# MRGPRF, MAS related GPR family member F, Equus caballus

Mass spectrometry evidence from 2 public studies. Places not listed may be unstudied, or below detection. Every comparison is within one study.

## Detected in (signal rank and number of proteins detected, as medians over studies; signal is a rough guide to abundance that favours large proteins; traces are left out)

* superficial digital flexor tendon  no. 1100 of 4600 (1 study)
* deep digital flexor tendon  no. 1000 of 3900 (1 study)
* common digital extensor tendon  no. 1100 of 3800 (1 study)
* articular cartilage  no. 1100 of 3000 (1 study)